## fabF (3-oxoacyl-[acyl-carrier-protein] synthase 2), Roseburia intestinalis [C7G5K9]

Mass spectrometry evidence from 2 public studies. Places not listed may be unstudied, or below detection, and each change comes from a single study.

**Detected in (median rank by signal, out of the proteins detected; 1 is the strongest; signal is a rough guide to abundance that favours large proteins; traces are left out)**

- cultured cells; #250 of 1600 (2 studies, 170 to 340)

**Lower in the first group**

- Roseburia intestinalis cultures grown anaerobically in mGAM medium; duloxetine vs DMSO control: 1.4-fold (n=3)
- Roseburia intestinalis cultures grown anaerobically in mGAM medium; duloxetine plus isosteviol vs DMSO control: 1.9-fold (n=3)